Title: GOT1 – Aspartate aminotransferase, cytoplasmic in Gallus gallus

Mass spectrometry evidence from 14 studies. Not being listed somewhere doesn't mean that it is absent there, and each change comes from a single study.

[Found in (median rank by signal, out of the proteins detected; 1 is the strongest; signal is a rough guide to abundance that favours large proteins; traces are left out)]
• liver: rank 140 of 3300 (2 studies, 85 to 190)
• skeletal muscle: rank 130 of 1000 (1 study)
• breast muscle: rank 120 of 840 (2 studies, 110 to 130)
• brain: rank 340 of 6300 (1 study)
• midbrain: rank 380 of 5800 (1 study)
• DT40 cells: rank 500 of 5100 (2 studies, 430 to 560)
• DF-1 cells: rank 420 of 2800 (1 study)
• DF-1 cells (Gallus gallus with Infectious bursal disease virus): rank 450 of 2900 (1 study)
• chondrogenic micromass culture: rank 660 of 5900 (1 study)
• bursa of Fabricius (Gallus gallus with Reticuloendotheliosis virus): rank 680 of 5600 (1 study)
• embryonic fibroblasts: rank 520 of 2300 (1 study)
• blood plasma: rank 310 of 660 (1 study)

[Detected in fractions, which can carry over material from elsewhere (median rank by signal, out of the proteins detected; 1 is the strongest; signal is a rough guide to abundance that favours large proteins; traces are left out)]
• pectoralis major muscle, sarcoplasmic reticulum: rank 100 of 1700 (1 study)

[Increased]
• chondrogenic micromass cultures from chicken embryonic limb bud chondroprogenitor cells | day 15 vs day 1 of chondrogenic culture | 1.8x (n=3)
• chondrogenic micromass cultures from chicken embryonic limb bud chondroprogenitor cells | day 6 vs day 1 of chondrogenic culture | 2.2x (n=3)